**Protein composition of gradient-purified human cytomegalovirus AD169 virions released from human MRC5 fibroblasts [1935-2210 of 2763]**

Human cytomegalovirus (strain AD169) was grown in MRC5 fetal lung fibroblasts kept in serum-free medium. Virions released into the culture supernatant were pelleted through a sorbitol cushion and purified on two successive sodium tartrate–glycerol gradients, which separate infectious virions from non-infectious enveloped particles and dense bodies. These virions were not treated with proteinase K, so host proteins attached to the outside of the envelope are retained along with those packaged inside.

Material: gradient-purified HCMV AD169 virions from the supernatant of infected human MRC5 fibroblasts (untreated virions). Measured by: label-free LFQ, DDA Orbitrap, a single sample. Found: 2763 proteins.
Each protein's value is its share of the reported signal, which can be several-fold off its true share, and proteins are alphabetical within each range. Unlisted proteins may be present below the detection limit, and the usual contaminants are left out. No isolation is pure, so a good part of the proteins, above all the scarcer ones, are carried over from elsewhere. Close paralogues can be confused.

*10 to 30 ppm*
Gene	Protein id	Protein name	Matched species	Usual location
ABCB7	O75027	Iron-sulfur clusters transporter ABCB7, mitochondrial	Homo sapiens	mitochondrion
ABRAXAS2	Q15018	BRISC complex subunit Abraxas 2	Homo sapiens	cytoplasm and nucleus
ACADM	P11310	Medium-chain specific acyl-CoA dehydrogenase, mitochondrial	Homo sapiens	mitochondrion
ACOT13	Q9NPJ3	Acyl-coenzyme A thioesterase 13	Homo sapiens	cytoplasm and cytosol
ARMCX3	Q9UH62	Armadillo repeat-containing X-linked protein 3	Homo sapiens	mitochondrion and cytoplasm
ATG4B	Q9Y4P1	Cysteine protease ATG4B	Homo sapiens	cytoplasm and cytosol
ATP2C1	P98194	Calcium-transporting ATPase type 2C member 1	Homo sapiens	Golgi
ATP6V1F	Q16864	V-type proton ATPase subunit F	Homo sapiens	cytoplasmic vesicle and secretory vesicle
BIN1	O00499	Myc box-dependent-interacting protein 1	Homo sapiens	nucleus and cytoplasm
BROX	Q5VW32	BRO1 domain-containing protein BROX	Homo sapiens	nucleus
BZW2	Q9Y6E2	eIF5-mimic protein 1	Homo sapiens	cytoplasm
CAST	P20810	Calpastatin	Homo sapiens	
CD109	Q6YHK3	CD109 antigen	Homo sapiens	cell membrane
CD99L2	Q8TCZ2	CD99 antigen-like protein 2	Homo sapiens	cell membrane and cell junction
CDIPT	O14735	CDP-diacylglycerol--inositol 3-phosphatidyltransferase	Homo sapiens	endoplasmic reticulum and cell membrane
CDK4	P11802	Cyclin-dependent kinase 4	Homo sapiens	cytoplasm and nucleus
CDK5	Q00535	Cyclin-dependent kinase 5	Homo sapiens	cytoplasm and nucleus
CLCN7	P51798	H(+)/Cl(-) exchange transporter 7	Homo sapiens	lysosome
CMPK2	Q5EBM0	UMP-CMP kinase 2, mitochondrial	Homo sapiens	mitochondrion
COMMD6	Q7Z4G1	COMM domain-containing protein 6	Homo sapiens	nucleus and cytoplasm
CPQ	Q9Y646	Carboxypeptidase Q	Homo sapiens	endoplasmic reticulum and Golgi
CTSC	P53634	Dipeptidyl peptidase 1	Homo sapiens	lysosome
CYRIB	Q9NUQ9	CYFIP-related Rac1 interactor B	Homo sapiens	membrane and mitochondrion
DAG1	Q14118	Dystroglycan 1	Homo sapiens	secreted and extracellular space
DCUN1D3	Q8IWE4	DCN1-like protein 3	Homo sapiens	cell membrane and cytoplasm
DERL1	Q9BUN8	Derlin-1	Homo sapiens	endoplasmic reticulum
DNAJB4	Q9UDY4	DnaJ homolog subfamily B member 4	Homo sapiens	cytoplasm and cell membrane
DOCK1	Q14185	Dedicator of cytokinesis protein 1	Homo sapiens	cytoplasm and membrane
DOCK11	Q5JSL3	Dedicator of cytokinesis protein 11	Homo sapiens	
DOCK6	Q96HP0	Dedicator of cytokinesis protein 6	Homo sapiens	cytoplasm and perinuclear region
DUSP3	P51452	Dual specificity protein phosphatase 3	Homo sapiens	nucleus and cytoplasm
EMC4	Q5J8M3	ER membrane protein complex subunit 4	Homo sapiens	endoplasmic reticulum
EMC8	O43402	ER membrane protein complex subunit 8	Homo sapiens	endoplasmic reticulum
EPHA2	P29317	Ephrin type-A receptor 2	Homo sapiens	cell membrane and cell projection
ERLEC1	Q96DZ1	Endoplasmic reticulum lectin 1	Homo sapiens	endoplasmic reticulum
FAHD2A	Q96GK7	Oxaloacetate tautomerase FAHD2A, mitochondrial	Homo sapiens	mitochondrion
FAM91A1	Q658Y4	Protein FAM91A1	Homo sapiens	Golgi and cytoplasmic vesicle
FKBP11	Q9NYL4	Peptidyl-prolyl cis-trans isomerase FKBP11	Homo sapiens	membrane
GIT2	Q14161	ARF GTPase-activating protein GIT2	Homo sapiens	
GJA1	P17302	Gap junction alpha-1 protein	Homo sapiens	cell membrane and cell junction
H3-3A	P84243	Histone H3.3	Homo sapiens	nucleus and chromosome
IDH3B	O43837	Isocitrate dehydrogenase [NAD] subunit beta, mitochondrial	Homo sapiens	mitochondrion
KGD4	P82909	Alpha-ketoglutarate dehydrogenase component 4	Homo sapiens	mitochondrion
KLC2	Q9H0B6	Kinesin light chain 2	Homo sapiens	cytoplasm and cytoskeleton
LANCL2	Q9NS86	LanC-like protein 2	Homo sapiens	nucleus and cytoplasm
LMF2	Q9BU23	Lipase maturation factor 2	Homo sapiens	endoplasmic reticulum
LNPK	Q9C0E8	Endoplasmic reticulum junction formation protein lunapark	Homo sapiens	endoplasmic reticulum
LPXN	O60711	Leupaxin	Homo sapiens	cytoplasm and cell junction
MACROD1	Q9BQ69	ADP-ribose glycohydrolase MACROD1	Homo sapiens	nucleus
MAN2B1	O00754	Lysosomal alpha-mannosidase	Homo sapiens	lysosome
MAP3K20	Q9NYL2	Mitogen-activated protein kinase kinase kinase 20	Homo sapiens	cytoplasm and nucleus
MCCC1	Q96RQ3	Methylcrotonoyl-CoA carboxylase subunit alpha, mitochondrial	Homo sapiens	mitochondrion
METAP1	P53582	Methionine aminopeptidase 1	Homo sapiens	cytoplasm
MOSPD2	Q8NHP6	Motile sperm domain-containing protein 2	Homo sapiens	endoplasmic reticulum
MRPL2	Q5T653	Large ribosomal subunit protein uL2m	Homo sapiens	mitochondrion
MRPL39	Q9NYK5	Large ribosomal subunit protein mL39	Homo sapiens	mitochondrion
MTCH1	Q9NZJ7	Mitochondrial carrier homolog 1	Homo sapiens	mitochondrion
NADK2	Q4G0N4	NAD kinase 2, mitochondrial	Homo sapiens	mitochondrion
NAGLU	P54802	Alpha-N-acetylglucosaminidase	Homo sapiens	lysosome
NAPG	Q99747	Gamma-soluble NSF attachment protein	Homo sapiens	membrane and Golgi
NCDN	Q9UBB6	Neurochondrin	Homo sapiens	cytoplasm and cytosol
NDUFB9	Q9Y6M9	NADH dehydrogenase [ubiquinone] 1 beta subcomplex subunit 9	Homo sapiens	mitochondrion
NF1	P21359	Neurofibromin	Homo sapiens	nucleus and nucleolus
NUBP1	P53384	Cytosolic Fe-S cluster assembly factor NUBP1	Homo sapiens	cytoplasm and nucleus
OCIAD2	Q56VL3	OCIA domain-containing protein 2	Homo sapiens	endosome and mitochondrion
OGT	O15294	UDP-N-acetylglucosamine--peptide N-acetylglucosaminyltransferase 110 kDa subunit	Homo sapiens	nucleus and cytoplasm
OLFML3	Q9NRN5	Olfactomedin-like protein 3	Homo sapiens	secreted
PDE12	Q6L8Q7	2',5'-phosphodiesterase 12	Homo sapiens	mitochondrion
PFDN4	Q9NQP4	Prefoldin subunit 4	Homo sapiens	nucleus and cytoplasm
PFDN6	O15212	Prefoldin subunit 6	Homo sapiens	
PGM2L1	Q6PCE3	Glucose 1,6-bisphosphate synthase	Homo sapiens	cytoplasm and cytosol
PIGK	Q92643	GPI-anchor transamidase	Homo sapiens	endoplasmic reticulum
PLEKHM2	Q8IWE5	Pleckstrin homology domain-containing family M member 2	Homo sapiens	cytoplasm and lysosome
PLOD2	O00469	Procollagen-lysine,2-oxoglutarate 5-dioxygenase 2	Homo sapiens	rough endoplasmic reticulum membrane
PPIH	O43447	Peptidyl-prolyl cis-trans isomerase H	Homo sapiens	nucleus and cytoplasm
PTP4A2	Q12974	Protein tyrosine phosphatase type IVA 2	Homo sapiens	cell membrane and early endosome
RAB29	O14966	Ras-related protein Rab-7L1	Homo sapiens	cell membrane and cytoplasm
RANBP9	Q96S59	Ran-binding protein 9	Homo sapiens	cytoplasm and nucleus
RDH14	Q9HBH5	Retinol dehydrogenase 14	Homo sapiens	
ROCK1	Q13464	Rho-associated protein kinase 1	Homo sapiens	cytoplasm and cytoskeleton
RP2	O75695	Protein XRP2	Homo sapiens	cell membrane and cell projection
SEC16A	O15027	Protein transport protein Sec16A	Homo sapiens	endoplasmic reticulum and Golgi
SEPTIN8	Q92599	Septin-8	Homo sapiens	cytoplasm and cytoskeleton
SERINC1	Q9NRX5	Serine incorporator 1	Homo sapiens	endoplasmic reticulum
SH2D4A	Q9H788	SH2 domain-containing protein 4A	Homo sapiens	cytoplasm
SLAIN2	Q9P270	SLAIN motif-containing protein 2	Homo sapiens	cytoplasm and cytoskeleton
SLC2A3	P11169	Solute carrier family 2, facilitated glucose transporter member 3	Homo sapiens	cell membrane and perikaryon
SPART	Q8N0X7	Spartin	Homo sapiens	cytoplasm and midbody
SRP19	P09132	Signal recognition particle 19 kDa protein	Homo sapiens	cytoplasm and nucleus
STIM1	Q13586	Stromal interaction molecule 1	Homo sapiens	cell membrane and endoplasmic reticulum
STX8	Q9UNK0	Syntaxin-8	Homo sapiens	membrane
STXBP2	Q15833	Syntaxin-binding protein 2	Homo sapiens	
SYNGR1	O43759	Synaptogyrin-1	Homo sapiens	cytoplasmic vesicle and secretory vesicle
SYNGR2	O43760	Synaptogyrin-2	Homo sapiens	cytoplasmic vesicle membrane and cytoplasmic vesicle
TBC1D24	Q9ULP9	TBC1 domain family member 24	Homo sapiens	cell membrane and cytoplasm
TBC1D9B	Q66K14	TBC1 domain family member 9B	Homo sapiens	membrane
TBL2	Q9Y4P3	Transducin beta-like protein 2	Homo sapiens	
TIPRL	O75663	TIP41-like protein	Homo sapiens	cytoplasm
TM9SF1	O15321	Transmembrane 9 superfamily member 1	Homo sapiens	lysosome and cytoplasmic vesicle
TMEM126A	Q9H061	Transmembrane protein 126A	Homo sapiens	mitochondrion
TMTC3	Q6ZXV5	Protein O-mannosyl-transferase TMTC3	Homo sapiens	membrane and endoplasmic reticulum
TPP1	O14773	Tripeptidyl-peptidase 1	Homo sapiens	lysosome and melanosome
TRIP10	Q15642	Cdc42-interacting protein 4	Homo sapiens	cytoplasm and cytoskeleton
TSNAX	Q99598	Translin-associated protein X	Homo sapiens	cytoplasm and perinuclear region
TSPAN4	O14817	Tetraspanin-4	Homo sapiens	cell membrane
TTC28	Q96AY4	Tetratricopeptide repeat protein 28	Homo sapiens	cytoplasm and cytoskeleton
TTC38	Q5R3I4	Tetratricopeptide repeat protein 38	Homo sapiens	
TUBGCP4	Q9UGJ1	Gamma-tubulin complex component 4	Homo sapiens	cytoplasm and cytoskeleton
UBQLN1	Q9UMX0	Ubiquilin-1	Homo sapiens	cytoplasm and nucleus
UCHL3	P15374	Ubiquitin carboxyl-terminal hydrolase isozyme L3	Homo sapiens	cytoplasm
UROD	P06132	Uroporphyrinogen decarboxylase	Homo sapiens	cytoplasm and cytosol
US14	P09719	Uncharacterized protein HVLF4	Human cytomegalovirus	membrane
USP24	Q9UPU5	Ubiquitin carboxyl-terminal hydrolase 24	Homo sapiens	
USP32	Q8NFA0	Ubiquitin carboxyl-terminal hydrolase 32	Homo sapiens	Golgi
USP4	Q13107	Ubiquitin carboxyl-terminal hydrolase 4	Homo sapiens	cytoplasm and nucleus
USP47	Q96K76	Ubiquitin carboxyl-terminal hydrolase 47	Homo sapiens	cytoplasm
VPS41	P49754	Vacuolar protein sorting-associated protein 41 homolog	Homo sapiens	endosome membrane and late endosome membrane
VWA8	A3KMH1	von Willebrand factor A domain-containing protein 8	Homo sapiens	mitochondrion and peroxisome
WASL	O00401	Actin nucleation-promoting factor WASL	Homo sapiens	cytoplasm and cytoskeleton
WDR82	Q6UXN9	WD repeat-containing protein 82	Homo sapiens	nucleus and chromosome

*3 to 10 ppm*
Symbol	Accession	Protein	Organism	Usual location
AAK1	Q2M2I8	AP2-associated protein kinase 1	Homo sapiens	cell membrane and membrane
ACAP2	Q15057	Arf-GAP with coiled-coil, ANK repeat and PH domain-containing protein 2	Homo sapiens	cell membrane and endosome membrane
AFAP1	Q8N556	Actin filament-associated protein 1	Homo sapiens	cytoplasm and cytoskeleton
AGO2	Q9UKV8	Protein argonaute-2	Homo sapiens	cytoplasm and p-body
AIFM1	O95831	Apoptosis-inducing factor 1, mitochondrial	Homo sapiens	mitochondrion and cytoplasm
AK4	P27144	Adenylate kinase 4, mitochondrial	Homo sapiens	mitochondrion
AKR1C3	P42330	Aldo-keto reductase family 1 member C3	Homo sapiens	cytoplasm
ALAD	P13716	Delta-aminolevulinic acid dehydratase	Homo sapiens	cytoplasm and cytosol
ANKRD28	O15084	Serine/threonine-protein phosphatase 6 regulatory ankyrin repeat subunit A	Homo sapiens	nucleus and nucleoplasm
ARL15	Q9NXU5	ADP-ribosylation factor-like protein 15	Homo sapiens	
ARRB1	P49407	Beta-arrestin-1	Homo sapiens	cytoplasm and nucleus
BOLA2	Q9H3K6	BolA-like protein 2	Homo sapiens	cytoplasm and nucleus
BPNT2	Q9NX62	Golgi-resident adenosine 3',5'-bisphosphate 3'-phosphatase	Homo sapiens	Golgi
CARMIL1	Q5VZK9	F-actin-uncapping protein LRRC16A	Homo sapiens	cytoplasm and cytoskeleton
CAVIN2	O95810	Caveolae-associated protein 2	Homo sapiens	cytoplasm and cytosol
CCDC93	Q567U6	Coiled-coil domain-containing protein 93	Homo sapiens	early endosome
CCNB1	P14635	G2/mitotic-specific cyclin-B1	Homo sapiens	cytoplasm and nucleus
CCZ1	P86791	Vacuolar fusion protein CCZ1 homolog	Homo sapiens	lysosome
CLPTM1	O96005	Putative lipid scramblase CLPTM1	Homo sapiens	membrane
COL1A2	P08123	Collagen alpha-2(I) chain	Homo sapiens	secreted and extracellular space
COMMD4	Q9H0A8	COMM domain-containing protein 4	Homo sapiens	cytoplasm and nucleus
CPOX	P36551	Oxygen-dependent coproporphyrinogen-III oxidase, mitochondrial	Homo sapiens	mitochondrion
CRAT	P43155	Carnitine O-acetyltransferase	Homo sapiens	endoplasmic reticulum and peroxisome
CTSA	P10619	Lysosomal protective protein	Homo sapiens	lysosome
CUL2	Q13617	Cullin-2	Homo sapiens	nucleus
CYP27A1	Q02318	Sterol 26-hydroxylase, mitochondrial	Homo sapiens	mitochondrion
DCTD	P32321	Deoxycytidylate deaminase	Homo sapiens	
DCTN6	O00399	Dynactin subunit 6	Homo sapiens	cytoplasm and cytoskeleton
DCXR	Q7Z4W1	L-xylulose reductase	Homo sapiens	membrane
DEGS1	O15121	Sphingolipid delta(4)-desaturase DES1	Homo sapiens	mitochondrion and endoplasmic reticulum
DENND10	Q8TCE6	DENN domain-containing protein 10	Homo sapiens	late endosome
DHRS4	Q9BTZ2	Dehydrogenase/reductase SDR family member 4	Homo sapiens	peroxisome and nucleus
DPM1	O60762	Dolichol-phosphate mannosyltransferase subunit 1	Homo sapiens	endoplasmic reticulum
DPP7	Q9UHL4	Dipeptidyl peptidase 2	Homo sapiens	lysosome and cytoplasmic vesicle
DPP9	Q86TI2	Dipeptidyl peptidase 9	Homo sapiens	cytoplasm and cytosol
EIF4G3	O43432	Eukaryotic translation initiation factor 4 gamma 3	Homo sapiens	
EMILIN1	Q9Y6C2	EMILIN-1	Homo sapiens	secreted and extracellular space
EML2	O95834	Echinoderm microtubule-associated protein-like 2	Homo sapiens	cytoplasm and cytoskeleton
EWSR1	Q01844	RNA-binding protein EWS	Homo sapiens	nucleus and cytoplasm
FABP5	Q01469	Fatty acid-binding protein 5	Homo sapiens	cytoplasm and nucleus
FAM162A	Q96A26	Protein FAM162A	Homo sapiens	mitochondrion
FECH	P22830	Ferrochelatase, mitochondrial	Homo sapiens	mitochondrion
FKBP3	Q00688	Peptidyl-prolyl cis-trans isomerase FKBP3	Homo sapiens	nucleus
FRY	Q5TBA9	Protein furry homolog	Homo sapiens	cytoplasm and cytoskeleton
FUS	P35637	RNA-binding protein FUS	Homo sapiens	nucleus
GALNT2	Q10471	Polypeptide N-acetylgalactosaminyltransferase 2	Homo sapiens	Golgi and secreted
GCDH	Q92947	Glutaryl-CoA dehydrogenase, mitochondrial	Homo sapiens	mitochondrion
GEMIN5	Q8TEQ6	Gem-associated protein 5	Homo sapiens	nucleus and nucleoplasm
GET4	Q7L5D6	Golgi to ER traffic protein 4 homolog	Homo sapiens	cytoplasm and cytosol
GMPR2	Q9P2T1	GMP reductase 2	Homo sapiens	
GNPNAT1	Q96EK6	Glucosamine 6-phosphate N-acetyltransferase	Homo sapiens	Golgi and endosome membrane
GNS	P15586	N-acetylglucosamine-6-sulfatase	Homo sapiens	lysosome
GSK3A	P49840	Glycogen synthase kinase-3 alpha	Homo sapiens	
HACD2	Q6Y1H2	Very-long-chain (3R)-3-hydroxyacyl-CoA dehydratase 2	Homo sapiens	endoplasmic reticulum
HEATR1	Q9H583	HEAT repeat-containing protein 1	Homo sapiens	nucleus and nucleolus
HEBP2	Q9Y5Z4	Heme-binding protein 2	Homo sapiens	cytoplasm and mitochondrion
HGS	O14964	Hepatocyte growth factor-regulated tyrosine kinase substrate	Homo sapiens	cytoplasm and early endosome membrane
HIBCH	Q6NVY1	3-hydroxyisobutyryl-CoA hydrolase, mitochondrial	Homo sapiens	mitochondrion
HIF1AN	Q9NWT6	Hypoxia-inducible factor 1-alpha inhibitor	Homo sapiens	nucleus and cytoplasm
HNRNPDL	O14979	Heterogeneous nuclear ribonucleoprotein D-like	Homo sapiens	nucleus and cytoplasm
IFT25	Q9Y547	Intraflagellar transport protein 25 homolog	Homo sapiens	cell projection and cilium
IPO13	O94829	Importin-13	Homo sapiens	cytoplasm and nucleus
IQGAP3	Q86VI3	Ras GTPase-activating-like protein IQGAP3	Homo sapiens	
ISOC1	Q96CN7	Isochorismatase domain-containing protein 1	Homo sapiens	
ITM2B	Q9Y287	Integral membrane protein 2B	Homo sapiens	Golgi and cell membrane
ITM2C	Q9NQX7	Integral membrane protein 2C	Homo sapiens	lysosome and cell membrane
KIDINS220	Q9ULH0	Kinase D-interacting substrate of 220 kDa	Homo sapiens	membrane and late endosome
LAMB2	P55268	Laminin subunit beta-2	Homo sapiens	secreted and extracellular space
LDLR	P01130	Low-density lipoprotein receptor	Homo sapiens	cell membrane and membrane
LIN7C	Q9NUP9	Protein lin-7 homolog C	Homo sapiens	cell membrane and basolateral cell membrane
LRRC8A	Q8IWT6	Volume-regulated anion channel subunit LRRC8A	Homo sapiens	cell membrane and lysosome
LRRC8E	Q6NSJ5	Volume-regulated anion channel subunit LRRC8E	Homo sapiens	cell membrane and endoplasmic reticulum
LRRN4CL	Q8ND94	LRRN4 C-terminal-like protein	Homo sapiens	membrane
MCCC2	Q9HCC0	Methylcrotonoyl-CoA carboxylase beta chain, mitochondrial	Homo sapiens	mitochondrion
MMP2	P08253	72 kDa type IV collagenase	Homo sapiens	secreted and extracellular space
MOB4	Q9Y3A3	MOB-like protein phocein	Homo sapiens	cytoplasm and perinuclear region
MRI1	Q9BV20	Methylthioribose-1-phosphate isomerase	Homo sapiens	nucleus and cytoplasm
MRPL37	Q9BZE1	Large ribosomal subunit protein mL37	Homo sapiens	mitochondrion
MYD88	Q99836	Myeloid differentiation primary response protein MyD88	Homo sapiens	cytoplasm and nucleus
MYDGF	Q969H8	Myeloid-derived growth factor	Homo sapiens	secreted and endoplasmic reticulum
MYO9B	Q13459	Unconventional myosin-IXb	Homo sapiens	cytoplasm and cell cortex
NACA	E9PAV3	Nascent polypeptide-associated complex subunit alpha, muscle-specific form	Homo sapiens	cytoplasm and nucleus
NEGR1	Q7Z3B1	Neuronal growth regulator 1	Homo sapiens	cell membrane
NEMF	O60524	Ribosome quality control complex subunit NEMF	Homo sapiens	cytoplasm and cytosol
NES	P48681	Nestin	Homo sapiens	
NQO2	P16083	Ribosyldihydronicotinamide dehydrogenase [quinone]	Homo sapiens	cytoplasm
NRDC	O43847	Nardilysin	Homo sapiens	mitochondrion and cell projection
NSFL1C	Q9UNZ2	NSFL1 cofactor p47	Homo sapiens	nucleus and Golgi
NUDCD1	Q96RS6	NudC domain-containing protein 1	Homo sapiens	cytoplasm and nucleus
NUDCD2	Q8WVJ2	NudC domain-containing protein 2	Homo sapiens	chromosome and centromere
NUDT2	P50583	Bis(5'-nucleosyl)-tetraphosphatase [asymmetrical]	Homo sapiens	
OPLAH	O14841	5-oxoprolinase	Homo sapiens	cytoplasm and cytosol
OPTN	Q96CV9	Optineurin	Homo sapiens	cytoplasm and perinuclear region
OSGEP	Q9NPF4	tRNA N6-adenosine threonylcarbamoyltransferase	Homo sapiens	cytoplasm and nucleus
PCOLCE	Q15113	Procollagen C-endopeptidase enhancer 1	Homo sapiens	secreted
PCYOX1L	Q8NBM8	Prenylcysteine oxidase 1-like	Homo sapiens	secreted
PCYT2	Q99447	Ethanolamine-phosphate cytidylyltransferase	Homo sapiens	
PELO	Q9BRX2	Protein pelota homolog	Homo sapiens	cytoplasm
PGAM5	Q96HS1	Serine/threonine-protein phosphatase PGAM5, mitochondrial	Homo sapiens	mitochondrion
PLXNA1	Q9UIW2	Plexin-A1	Homo sapiens	cell membrane
PLXNC1	O60486	Plexin-C1	Homo sapiens	membrane
PMPCA	Q10713	Mitochondrial-processing peptidase subunit alpha	Homo sapiens	mitochondrion
PNPLA6	Q8IY17	Patatin-like phospholipase domain-containing protein 6	Homo sapiens	endoplasmic reticulum
POFUT2	Q9Y2G5	GDP-fucose protein O-fucosyltransferase 2	Homo sapiens	endoplasmic reticulum and Golgi
PPFIBP1	Q86W92	Liprin-beta-1	Homo sapiens	cytoplasm and cell cortex
PPP3R1	P63098	Calcineurin subunit B type 1	Homo sapiens	cytoplasm and cytosol
PRPF8	Q6P2Q9	Pre-mRNA-processing-splicing factor 8	Homo sapiens	nucleus
PTGFRN	Q9P2B2	Prostaglandin F2 receptor negative regulator	Homo sapiens	endoplasmic reticulum and Golgi
PTPN23	Q9H3S7	Tyrosine-protein phosphatase non-receptor type 23	Homo sapiens	nucleus and cytoplasm
RABL6	Q3YEC7	Rab-like protein 6	Homo sapiens	cytoplasm and nucleus
RBBP4	Q09028	Histone-binding protein RBBP4	Homo sapiens	nucleus and chromosome
RBM4	Q9BWF3	RNA-binding protein 4	Homo sapiens	nucleus and nucleolus
RER1	O15258	Protein RER1	Homo sapiens	Golgi
RHOT2	Q8IXI1	Mitochondrial Rho GTPase 2	Homo sapiens	mitochondrion
RIGI	O95786	Antiviral innate immune response receptor RIG-I	Homo sapiens	cytoplasm and cell projection
RMDN3	Q96TC7	Regulator of microtubule dynamics protein 3	Homo sapiens	mitochondrion and cytoplasm
RPS6KA3	P51812	Ribosomal protein S6 kinase alpha-3	Homo sapiens	nucleus and cytoplasm
RRAGA	Q7L523	Ras-related GTP-binding protein A	Homo sapiens	cytoplasm and nucleus
SDF2L1	Q9HCN8	Stromal cell-derived factor 2-like protein 1	Homo sapiens	endoplasmic reticulum
SEC23B	Q15437	Protein transport protein Sec23B	Homo sapiens	cytoplasmic vesicle and copii-coated vesicle membrane
SEC23IP	Q9Y6Y8	SEC23-interacting protein	Homo sapiens	cytoplasmic vesicle and copii-coated vesicle membrane
SEC24B	O95487	Protein transport protein Sec24B	Homo sapiens	cytoplasmic vesicle and copii-coated vesicle membrane
SERBP1	Q8NC51	SERPINE1 mRNA-binding protein 1	Homo sapiens	cytoplasm and nucleus
SERPINB9	P50453	Serpin B9	Homo sapiens	cytoplasm
SF3B3	Q15393	Splicing factor 3B subunit 3	Homo sapiens	nucleus
SLC27A3	Q5K4L6	Long-chain fatty acid transport protein 3	Homo sapiens	mitochondrion
SLC30A7	Q8NEW0	Zinc transporter 7	Homo sapiens	Golgi and cytoplasmic vesicle
SLK	Q9H2G2	STE20-like serine/threonine-protein kinase	Homo sapiens	cytoplasm
SNAPIN	O95295	SNARE-associated protein Snapin	Homo sapiens	membrane and cytoplasm
SNX27	Q96L92	Sorting nexin-27	Homo sapiens	early endosome membrane and cytoplasm
SPNS1	Q9H2V7	Protein spinster homolog 1	Homo sapiens	lysosome and mitochondrion
SRC	P12931	Proto-oncogene tyrosine-protein kinase Src	Homo sapiens	cell membrane and mitochondrion
SRSF1	Q07955	Serine/arginine-rich splicing factor 1	Homo sapiens	cytoplasm and nucleus
STAM	Q92783	Signal transducing adapter molecule 1	Homo sapiens	cytoplasm and early endosome membrane
STAT5A	P42229	Signal transducer and activator of transcription 5A	Homo sapiens	cytoplasm and nucleus
STX6	O43752	Syntaxin-6	Homo sapiens	Golgi and recycling endosome membrane
TACO1	Q9BSH4	Translational activator of cytochrome c oxidase 1	Homo sapiens	mitochondrion
TBC1D23	Q9NUY8	TBC1 domain family member 23	Homo sapiens	Golgi and cytoplasmic vesicle
TMCO1	Q9UM00	Calcium load-activated calcium channel	Homo sapiens	endoplasmic reticulum and Golgi
TMED1	Q13445	Transmembrane emp24 domain-containing protein 1	Homo sapiens	cell membrane and endoplasmic reticulum
TMEM205	Q6UW68	Transmembrane protein 205	Homo sapiens	membrane
TNFAIP2	Q03169	Tumor necrosis factor alpha-induced protein 2	Homo sapiens	
TOR1AIP1	Q5JTV8	Torsin-1A-interacting protein 1	Homo sapiens	nucleus
TRM1	P16724	Tripartite terminase subunit 1	Human cytomegalovirus	host nucleus
TRPM4	Q8TD43	Transient receptor potential cation channel subfamily M member 4	Homo sapiens	cell membrane and endoplasmic reticulum
TSPAN9	O75954	Tetraspanin-9	Homo sapiens	membrane
TXNDC12	O95881	Thioredoxin domain-containing protein 12	Homo sapiens	endoplasmic reticulum
UACA	Q9BZF9	Uveal autoantigen with coiled-coil domains and ankyrin repeats	Homo sapiens	nucleus and cytoplasm
UBL5	Q9BZL1	Ubiquitin-like protein 5	Homo sapiens	cytoplasm and nucleus
US23	P09701	Tegument protein US23	Human cytomegalovirus	virion tegument
VKORC1L1	Q8N0U8	Vitamin K epoxide reductase complex subunit 1-like protein 1	Homo sapiens	endoplasmic reticulum
VPS25	Q9BRG1	Vacuolar protein-sorting-associated protein 25	Homo sapiens	cytoplasm and endosome membrane
VPS39	Q96JC1	Vam6/Vps39-like protein	Homo sapiens	cytoplasm and lysosome
VPS50	Q96JG6	Syndetin	Homo sapiens	recycling endosome and membrane
VTI1B	Q9UEU0	Vesicle transport through interaction with t-SNAREs homolog 1B	Homo sapiens	early endosome membrane and late endosome membrane
WDR48	Q8TAF3	WD repeat-containing protein 48	Homo sapiens	nucleus and cytoplasm